== Pseudomonas aeruginosa PA1464 Probable purine-binding chemotaxis protein ==

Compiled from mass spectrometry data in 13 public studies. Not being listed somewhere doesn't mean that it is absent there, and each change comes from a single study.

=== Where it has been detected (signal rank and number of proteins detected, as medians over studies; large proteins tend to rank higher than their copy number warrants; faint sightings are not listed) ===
cultured cells	no. 400 of 2800 (10 studies, middle half 260 to 490)
intracellular in epithelial cells (Pseudomonas aeruginosa with Homo sapiens)	no. 680 of 4200 (1 study)
cultured cells (Pseudomonas aeruginosa with Pseudomonas phage phiKZ)	no. 630 of 3000 (2 studies, 370 to 880)
cultured cells (Pseudomonas aeruginosa with Pseudomonas phage WCHPA-P1)	no. 700 of 3400 (1 study)

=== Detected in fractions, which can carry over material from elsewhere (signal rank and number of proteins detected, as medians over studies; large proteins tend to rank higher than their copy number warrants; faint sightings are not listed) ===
cultured cells, soluble fraction	no. 420 of 2200 (1 study)

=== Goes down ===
oxaborole-resistant mutant 5 vs wild type, in Pseudomonas aeruginosa cultured in LB medium to early stationary phase: 5-fold (n=4)
oxaborole-resistant mutant 7 vs wild type, in Pseudomonas aeruginosa cultured in LB medium to early stationary phase: 5.2-fold (n=4)
oxaborole-resistant mutant 10 vs wild type, in Pseudomonas aeruginosa cultured in LB medium to early stationary phase: 5.8-fold (n=4)
oxaborole-resistant mutant 11 vs wild type, in Pseudomonas aeruginosa cultured in LB medium to early stationary phase: 10-fold (n=4)